VC_1844 Cytochrome d ubiquinol oxidase, subunit I, Vibrio cholerae

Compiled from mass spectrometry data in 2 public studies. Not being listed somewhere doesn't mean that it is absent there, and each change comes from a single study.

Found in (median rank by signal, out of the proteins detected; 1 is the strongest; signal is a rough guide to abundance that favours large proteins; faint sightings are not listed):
- cultured cells: no. 250 of 2200 (1 study)

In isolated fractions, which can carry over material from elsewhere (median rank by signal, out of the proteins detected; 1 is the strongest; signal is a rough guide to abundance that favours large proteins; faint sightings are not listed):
- cultured cells, membranes: no. 120 of 1700 (1 study)

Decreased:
- luxO and hapR double knockout vs luxO knockout, in Vibrio cholerae cells: 1.4-fold (n=4)